# FKBP9, Peptidyl-prolyl cis-trans isomerase FKBP9, Bos taurus

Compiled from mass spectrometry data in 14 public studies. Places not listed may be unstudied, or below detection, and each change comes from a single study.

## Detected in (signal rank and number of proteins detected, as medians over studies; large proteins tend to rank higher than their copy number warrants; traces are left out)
testis [no. 170 of 4400 (1 study)]
granulosa cells [no. 190 of 4100 (1 study)]
myoblasts [no. 400 of 4800 (1 study)]
cumulus cells [no. 380 of 2100 (1 study)]
endometrial epithelial cells [no. 390 of 1700 (1 study)]
MDBK cells [no. 600 of 3100 (1 study)]
MDBK cells (Bos taurus with Caprine alphaherpesvirus 1) [no. 640 of 3100 (1 study)]
corpus luteum [no. 690 of 1700 (1 study)]
rumen epithelium [no. 1600 of 3000 (1 study)]
anterior pituitary [no. 2300 of 3800 (1 study)]
kidney [no. 2800 of 5200 (1 study)]
arcuate nucleus [no. 2500 of 4300 (1 study)]

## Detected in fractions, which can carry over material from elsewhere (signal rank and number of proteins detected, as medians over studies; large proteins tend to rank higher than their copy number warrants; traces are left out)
endometrium, decellularized extracellular matrix [no. 290 of 1900 (1 study)]
ovarian medulla, decellularized extracellular matrix [no. 520 of 2200 (1 study)]

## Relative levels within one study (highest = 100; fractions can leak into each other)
endometrium decellularized extracellular matrix 100, ovarian medulla decellularized extracellular matrix 56, ovarian cortex decellularized extracellular matrix 49, oviduct decellularized extracellular matrix 29

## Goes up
culture medium of knee articular cartilage explants from 1-2-week-old calves | mechanical injury vs uninjured | 2.2x (n=3)
small extracellular vesicles isolated by ultracentrifugation from foetal bovine serum | heat inactivation after EV depletion vs no heat inactivation | 2.4x (n=3)

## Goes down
culture medium of knee articular cartilage explants from 1-2-week-old calves | dexamethasone vs untreated | 1.9x (n=3)
corpus luteum of German Fleckvieh dairy cows | estrous cycle day 8-12 vs day 5-7 | 2.1x (n=8)
corpus luteum of German Fleckvieh dairy cows | pregnancy month >7 vs month 1-2 | 2.1x (n=8)

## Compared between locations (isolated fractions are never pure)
Bos taurus decellularized extracellular matrix | endometrium vs oviduct | 3x higher (n=10)